## Oryza sativa B1144D11.37-1, Os01g0559000 protein

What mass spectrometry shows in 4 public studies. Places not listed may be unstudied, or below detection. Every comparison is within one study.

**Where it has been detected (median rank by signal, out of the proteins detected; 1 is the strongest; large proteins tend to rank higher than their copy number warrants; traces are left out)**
  cultured cells: rank 420 of 1900 (1 study)
  seed: rank 870 of 6000 (1 study)
  leaf: rank 1600 of 7500 (3 studies, 1600 to 3600)

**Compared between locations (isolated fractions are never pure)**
  seed vs leaf, in Oryza sativa: 2.4x higher (n=3)